**Tada1 Transcriptional adapter 1 in Mus musculus**

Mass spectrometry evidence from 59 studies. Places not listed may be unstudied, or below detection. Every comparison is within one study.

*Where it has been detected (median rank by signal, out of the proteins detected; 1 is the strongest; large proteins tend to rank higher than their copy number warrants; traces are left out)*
- retina: #3200 of 7700 (1 study)
- T-cell blasts: #2500 of 4100 (1 study)
- hematopoietic progenitor cells: #3200 of 6600 (1 study)
- hippocampus: #3500 of 7600 (2 studies, 3500 to 3600)
- forebrain excitatory neurons: #2800 of 4700 (1 study)
- ML-1 cells: #3500 of 7000 (1 study)
- IMG microglial cells: #4100 of 8300 (1 study)
- spinal cord stem cell cultures: #3200 of 4900 (1 study)
- microglia: #3800 of 6700 (4 studies, 3500 to 4100)
- cortex: #3900 of 6700 (1 study)
- Neuro-2a cells: #4000 of 7200 (2 studies, 3700 to 4400)
- CD4+ T cells: #4100 of 7200 (4 studies, 3200 to 5100)
- cortical neurons: #4500 of 8600 (1 study)
- Ba/F3 cells: #3700 of 5700 (1 study)
- MutuDC cells: #3900 of 6400 (1 study)
- CD8+ T cells: #4100 of 7000 (6 studies, 3300 to 4600)
- activated B cells: #4300 of 7800 (2 studies, 4100 to 4500)
- spleen: #4600 of 8800 (2 studies, 3400 to 5900)
- T cells: #4100 of 6800 (2 studies, 3700 to 4500)
- liver sinusoidal endothelial cells: #4100 of 6500 (1 study)
- B cells: #4400 of 7500 (1 study)
- spermatocytes: #4300 of 7000 (1 study)
- Th17 cells: #4000 of 6000 (1 study)
- round spermatids: #4300 of 7000 (1 study)
- hepatoma cells: #4900 of 8600 (1 study)
- splenic red pulp macrophages: #4200 of 6400 (1 study)
- blood progenitor cells: #4800 of 8300 (1 study)
- E0771 cells: #4100 of 6000 (1 study)
- cytotoxic T cells: #4300 of 6600 (1 study)
- bone marrow inflammatory monocytes: #4400 of 6700 (1 study)
- embryonic fibroblasts: #4900 of 8300 (2 studies, 4700 to 5200)
- kidney: #4500 of 6800 (1 study)
- femur: #4300 of 6200 (1 study)
- Th2 cells: #4700 of 7200 (2 studies, 4300 to 5000)
- spermatogonia: #4700 of 7300 (1 study)
- forearm bone: #4400 of 6400 (1 study)
- embryo head: #4800 of 7400 (1 study)
- pancreatic islets: #5200 of 8500 (2 studies, 4600 to 5700)
- peritoneal macrophages: #4700 of 6800 (1 study)
- BV-2 cells: #5600 of 8100 (1 study)

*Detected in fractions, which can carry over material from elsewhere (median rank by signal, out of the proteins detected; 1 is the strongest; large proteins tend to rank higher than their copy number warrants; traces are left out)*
- embryonic stem cells, chromatin: #1600 of 7900 (1 study)

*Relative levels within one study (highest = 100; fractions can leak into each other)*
- fractions of neural stem cells: nucleus 100, whole 45, cytosol 38

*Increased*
- mouse oocytes and preimplantation embryos | 8-cell embryo vs 4-cell embryo | quantified only in 8-cell (n=3)
- mouse embryonic fibroblasts and early iPSC colonies during reprogramming with Yamanaka factors | day 3 vs day 0 of reprogramming, CYLD-deficient | 1.9-fold (n=3)
- mouse embryonic stem cell-derived gastruloids | 120 h vs 0 h | quantified only in 120 h (n=3)

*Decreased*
- B cells purified from lymph nodes of adult C57BL/6 mice | anti-CD40 (40 h) vs naive | 2-fold (n=3)
- B cells purified from lymph nodes of adult C57BL/6 mice | anti-IgM (40 h) vs naive | 1.6-fold (n=3)
- mouse embryonic stem cells (E14TG2a) differentiated towards epiblast-like cells | 24 h of epiblast-like cell induction vs untreated | 2.1-fold (n=4)

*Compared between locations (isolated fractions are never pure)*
- mouse neural stem cells | nucleus vs whole cell input | 2.2-fold higher (n=4)
- mouse neural stem cells | nucleus vs cytosol | 2.4-fold higher (n=4)
- Mus musculus T-cell blasts | exosomes vs parental cell lysate | 4.6-fold higher (n=3)